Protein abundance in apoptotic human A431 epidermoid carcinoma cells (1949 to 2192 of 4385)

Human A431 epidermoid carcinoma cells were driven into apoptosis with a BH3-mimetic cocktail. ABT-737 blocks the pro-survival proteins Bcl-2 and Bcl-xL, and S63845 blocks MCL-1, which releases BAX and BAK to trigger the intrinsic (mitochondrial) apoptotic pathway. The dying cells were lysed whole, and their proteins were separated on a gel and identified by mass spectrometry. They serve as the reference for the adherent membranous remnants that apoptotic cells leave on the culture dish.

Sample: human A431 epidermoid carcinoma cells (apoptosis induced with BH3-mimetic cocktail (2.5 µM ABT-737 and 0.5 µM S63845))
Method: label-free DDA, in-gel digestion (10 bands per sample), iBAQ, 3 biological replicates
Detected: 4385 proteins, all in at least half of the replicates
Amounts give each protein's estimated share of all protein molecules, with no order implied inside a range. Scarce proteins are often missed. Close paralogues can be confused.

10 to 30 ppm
gene name	name
AARS2	Alanine--tRNA ligase, mitochondrial
ABHD12	Lysophosphatidylserine lipase ABHD12
ACY1	Aminoacylase-1
ADI1	Acireductone dioxygenase
ADISSP	Adipose-secreted signaling protein
ADO	2-aminoethanethiol dioxygenase
AKR1C2	Aldo-keto reductase family 1 member C2
AP1S1	AP-1 complex subunit sigma-1A
AP2A2	AP-2 complex subunit alpha-2
AP3D1	AP-3 complex subunit delta-1
APIP	Methylthioribulose-1-phosphate dehydratase
APOOL	MICOS complex subunit MIC27
ATL2	Atlastin-2
ATP5PF	ATP synthase peripheral stalk subunit F6, mitochondrial
ATP6V1H	V-type proton ATPase subunit H
AUP1	Lipid droplet-regulating VLDL assembly factor AUP1
BAG6	Large proline-rich protein BAG6
BAIAP2	BAR/IMD domain-containing adapter protein 2
BCL2L13	Bcl-2-like protein 13
BDH1	D-beta-hydroxybutyrate dehydrogenase, mitochondrial
BLMH	Bleomycin hydrolase
C11orf98	Uncharacterized protein C11orf98
C8orf82	UPF0598 protein C8orf82
CAD	Multifunctional protein CAD
CALB2	Calretinin
CAMK2G/CAMK2B	Calcium/calmodulin-dependent protein kinase type II subunit gamma
CAVIN3	Caveolae-associated protein 3
CCDC25	Coiled-coil domain-containing protein 25
CCDC43	Coiled-coil domain-containing protein 43
CD59	CD59 glycoprotein
CDH1	Cadherin-1
CDIPT	CDP-diacylglycerol--inositol 3-phosphatidyltransferase
CELF1	CUGBP Elav-like family member 1
CFAP20	Cilia- and flagella-associated protein 20
CHCHD1	Small ribosomal subunit protein mS37
CHD4	Chromodomain-helicase-DNA-binding protein 4
CHMP1A	Charged multivesicular body protein 1a
CHORDC1	Cysteine and histidine-rich domain-containing protein 1
CIAPIN1	Anamorsin
CKAP5	Cytoskeleton-associated protein 5
CLEC3B	Tetranectin
CLIC3	Chloride intracellular channel protein 3
CMSS1	Protein CMSS1
CNP	2',3'-cyclic-nucleotide 3'-phosphodiesterase
COX15	Heme A synthase COX15
CPT2	Carnitine O-palmitoyltransferase 2, mitochondrial
CTNNA2	Catenin alpha-2
CTNNBL1	Beta-catenin-like protein 1
DBT	Lipoamide acyltransferase component of branched-chain alpha-keto acid dehydrogenase complex, mitochondrial
DCK	Deoxycytidine kinase
DDI2	Protein DDI1 homolog 2
DDX27	Probable ATP-dependent RNA helicase DDX27
DIABLO	Diablo IAP-binding mitochondrial protein
DNAJC13	DnaJ homolog subfamily C member 13
ECHDC1	Ethylmalonyl-CoA decarboxylase
EIF2B5	Translation initiation factor eIF2B subunit epsilon
EIF4B	Eukaryotic translation initiation factor 4B
EMC10	ER membrane protein complex subunit 10
EMC3	ER membrane protein complex subunit 3
EMC7	Endoplasmic reticulum membrane protein complex subunit 7
EMC8	ER membrane protein complex subunit 8
ENOPH1	Enolase-phosphatase E1
EPB41L1	Band 4.1-like protein 1
EPCAM	Epithelial cell adhesion molecule
EPHX1	Epoxide hydrolase 1
ESYT2	Extended synaptotagmin-2
EXOSC1	Exosome complex component CSL4
EXOSC3	Exosome complex component RRP40
EXOSC5	Exosome complex component RRP46
EXOSC7	Exosome complex component RRP42
EXOSC9	Exosome complex component RRP45
FBXO2	F-box only protein 2
FERMT1	Fermitin family homolog 1
FHL3	Four and a half LIM domains protein 3
GABARAPL2	Gamma-aminobutyric acid receptor-associated protein-like 2
GBA1	Lysosomal acid glucosylceramidase
GBE1	1,4-alpha-glucan-branching enzyme
GGPS1	Geranylgeranyl pyrophosphate synthase
GMPPB	Mannose-1-phosphate guanylyltransferase catalytic subunit beta
GNAI1	Guanine nucleotide-binding protein G(i) subunit alpha-1
GOSR1	Golgi SNAP receptor complex member 1
GPAA1	GPI-anchor transamidase component GPAA1
GPKOW	G-patch domain and KOW motifs-containing protein
GRWD1	Glutamate-rich WD repeat-containing protein 1
GTF2A2	Transcription initiation factor IIA subunit 2
GTF2B	Transcription initiation factor IIB
GTF2F2	General transcription factor IIF subunit 2
GYS1	Glycogen [starch] synthase, muscle
H1-3	Histone H1.3
HCCS	Holocytochrome c-type synthase
HEXA	Beta-hexosaminidase subunit alpha
HK2	Hexokinase-2
HSDL2	Hydroxysteroid dehydrogenase-like protein 2
IDI1	Isopentenyl-diphosphate Delta-isomerase 1
IFITM3/IFITM1/IFITM2	Interferon-induced transmembrane protein 3
IGF2BP3	Insulin-like growth factor 2 mRNA-binding protein 3
IGF2R	Cation-independent mannose-6-phosphate receptor
IGFBP7	Insulin-like growth factor-binding protein 7
IMPDH1	Inosine-5'-monophosphate dehydrogenase 1
IRF6	Interferon regulatory factor 6
ISOC2	Isochorismatase domain-containing protein 2
ITCH	E3 ubiquitin-protein ligase Itchy homolog
KDM1A	Lysine-specific histone demethylase 1A
KLC1	Kinesin light chain 1
KPNA1	Importin subunit alpha-5
KRT8	Keratin, type II cytoskeletal 8
L1RE1	LINE-1 retrotransposable element ORF1 protein
LGMN	Legumain
LPP	Lipoma-preferred partner
LRRC57	Leucine-rich repeat-containing protein 57
LUC7L3	Luc7-like protein 3
LYPLAL1	Lysophospholipase-like protein 1
LZIC	Protein LZIC
MAFK/MAFG	Transcription factor MafK
MAPK13	Mitogen-activated protein kinase 13
MED20	Mediator of RNA polymerase II transcription subunit 20
MEMO1	Protein MEMO1
MGAT1	Alpha-1,3-mannosyl-glycoprotein 2-beta-N-acetylglucosaminyltransferase
MGLL	Monoglyceride lipase
MIEF1	Mitochondrial ribosome and complex I assembly factor AltMIEF1
MOB4	MOB-like protein phocein
MRPL2	Large ribosomal subunit protein uL2m
MRPL20	Large ribosomal subunit protein bL20m
MRPL21	Large ribosomal subunit protein bL21m
MRPL37	Large ribosomal subunit protein mL37
MRPL47	Large ribosomal subunit protein uL29m
MRPL51	Large ribosomal subunit protein mL51
MRPS18A	Large ribosomal subunit protein mL66
MRPS31	Small ribosomal subunit protein mS31
MRPS5	Small ribosomal subunit protein uS5m
MRPS7	Small ribosomal subunit protein uS7m
MTHFS	5-formyltetrahydrofolate cyclo-ligase
MVB12A	Multivesicular body subunit 12A
MVD	Diphosphomevalonate decarboxylase
MYL9	Myosin regulatory light polypeptide 9
NCSTN	Nicastrin
NDUFA12	NADH dehydrogenase [ubiquinone] 1 alpha subcomplex subunit 12
NDUFA6	NADH dehydrogenase [ubiquinone] 1 alpha subcomplex subunit 6
NDUFA7	NADH dehydrogenase [ubiquinone] 1 alpha subcomplex subunit 7
NDUFA8	NADH dehydrogenase [ubiquinone] 1 alpha subcomplex subunit 8
NDUFA9	NADH dehydrogenase [ubiquinone] 1 alpha subcomplex subunit 9, mitochondrial
NDUFB10	NADH dehydrogenase [ubiquinone] 1 beta subcomplex subunit 10
NDUFV1	NADH dehydrogenase [ubiquinone] flavoprotein 1, mitochondrial
NFKB2	Nuclear factor NF-kappa-B p100 subunit
NFYB	Nuclear transcription factor Y subunit beta
NIF3L1	NIF3-like protein 1
NMES1	Normal mucosa of esophagus-specific gene 1 protein
NOP2	28S rRNA (cytosine(4447)-C(5))-methyltransferase
NRBP1	Nuclear receptor-binding protein
NT5C3A	Cytosolic 5'-nucleotidase 3A
NTMT1	N-terminal Xaa-Pro-Lys N-methyltransferase 1
NUCB1	Nucleobindin-1
NUDCD2	NudC domain-containing protein 2
NUDT1	Oxidized purine nucleoside triphosphate hydrolase
NUDT19	Acyl-coenzyme A diphosphatase NUDT19
NUDT4	Diphosphoinositol polyphosphate phosphohydrolase 2
NUMA1	Nuclear mitotic apparatus protein 1
NUP37	Nucleoporin Nup37
NUP93	Nuclear pore complex protein Nup93
OGA	Protein O-GlcNAcase
ORMDL1	ORM1-like protein 1
OSBP	Oxysterol-binding protein 1
OSGEP	tRNA N6-adenosine threonylcarbamoyltransferase
PARN	Poly(A)-specific ribonuclease PARN
PAXX	Protein PAXX
PDE5A	cGMP-specific 3',5'-cyclic phosphodiesterase
PEX11B	Peroxisomal membrane protein 11B
PGAM5	Serine/threonine-protein phosphatase PGAM5, mitochondrial
PHLDA1	Pleckstrin homology-like domain family A member 1
PHLDA2	Pleckstrin homology-like domain family A member 2
PIGS	GPI-anchor transamidase component PIGS
PIGT	GPI-anchor transamidase component PIGT
POLDIP2	Polymerase delta-interacting protein 2
POLR1F	DNA-directed RNA polymerase I subunit RPA43
POLR2G	DNA-directed RNA polymerase II subunit RPB7
POP7	Ribonuclease P protein subunit p20
PPP1R14B	Protein phosphatase 1 regulatory subunit 14B
PRAF2	PRA1 family protein 2
PREB	Guanine nucleotide-exchange factor SEC12
PRKACA	cAMP-dependent protein kinase catalytic subunit alpha
PRPF31	U4/U6 small nuclear ribonucleoprotein Prp31
PSMG3	Proteasome assembly chaperone 3
PSMG4	Proteasome assembly chaperone 4
PTDSS1	Phosphatidylserine synthase 1
PTGFRN	Prostaglandin F2 receptor negative regulator
PTGS1	Prostaglandin G/H synthase 1
PUS1	Pseudouridylate synthase 1 homolog
RAB25	Ras-related protein Rab-25
RABIF	Guanine nucleotide exchange factor MSS4
RABL3	Rab-like protein 3
RAP2C/RAP2A	Ras-related protein Rap-2c
RDH11	Retinol dehydrogenase 11
REXO2	Oligoribonuclease, mitochondrial
RFC4	Replication factor C subunit 4
RIOX2	Ribosomal oxygenase 2
RMDN3	Regulator of microtubule dynamics protein 3
RPL3L	Ribosomal protein uL3-like
RRAGA/RRAGB	Ras-related GTP-binding protein A
RSL24D1	Probable ribosome biogenesis protein RLP24
S100A4	Protein S100-A4
SARS2	Serine--tRNA ligase, mitochondrial
SDF2L1	Stromal cell-derived factor 2-like protein 1
SEC23IP	SEC23-interacting protein
SEL1L	Protein sel-1 homolog 1
SEPTIN8	Septin-8
SERPINB13	Serpin B13
SERPINB8	Serpin B8
SIGMAR1	Sigma non-opioid intracellular receptor 1
SLC38A1	Sodium-coupled neutral amino acid symporter 1
SLK	STE20-like serine/threonine-protein kinase
SMAD3	Mothers against decapentaplegic homolog 3
SMARCD2	SWI/SNF-related matrix-associated actin-dependent regulator of chromatin subfamily D member 2
SMARCE1	SWI/SNF-related matrix-associated actin-dependent regulator of chromatin subfamily E member 1
SMNDC1	Survival of motor neuron-related-splicing factor 30
SNRNP40	U5 small nuclear ribonucleoprotein 40 kDa protein
SNX27	Sorting nexin-27
STX12	Syntaxin-12
STXBP3	Syntaxin-binding protein 3
SUPV3L1	ATP-dependent RNA helicase SUPV3L1, mitochondrial
SYPL1	Synaptophysin-like protein 1
TACO1	Translational activator of cytochrome c oxidase 1
TAP1	Antigen peptide transporter 1
TARS2	Threonine--tRNA ligase, mitochondrial
TBCC	Tubulin-specific chaperone C
THG1L	Probable tRNA(His) guanylyltransferase
THOC6	THO complex subunit 6
THUMPD1	THUMP domain-containing protein 1
TIMM23/TIMM23B	Mitochondrial import inner membrane translocase subunit Tim23
TIMM44	Mitochondrial import inner membrane translocase subunit TIM44
TOLLIP	Toll-interacting protein
TPP1	Tripeptidyl-peptidase 1
TPP2	Tripeptidyl-peptidase 2
TRAM1	Translocating chain-associated membrane protein 1
TST	Thiosulfate sulfurtransferase
UBE2B	Ubiquitin-conjugating enzyme E2 B
UBE2C	Ubiquitin-conjugating enzyme E2 C
UBFD1	Ubiquitin domain-containing protein UBFD1
UBQLN2	Ubiquilin-2
USP10	Ubiquitin carboxyl-terminal hydrolase 10
USP9X	Ubiquitin carboxyl-terminal hydrolase 9X
VAV2	Guanine nucleotide exchange factor VAV2
XAB2	Pre-mRNA-splicing factor SYF1
ZBTB8OS	Protein archease
ZNRD2	Protein ZNRD2